# CLDN7 – Claudin in Sus scrofa

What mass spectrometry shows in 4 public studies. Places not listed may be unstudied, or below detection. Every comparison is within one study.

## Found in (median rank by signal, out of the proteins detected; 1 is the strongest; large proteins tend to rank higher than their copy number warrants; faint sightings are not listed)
  duodenum; #390 of 3500 (1 study)
  distal colon; #550 of 3200 (1 study)
  proximal colon; #760 of 3500 (1 study)
  pancreas; #2800 of 6500 (2 studies, 970 to 4700)
  pancreatic ductal organoids; #5500 of 8300 (1 study)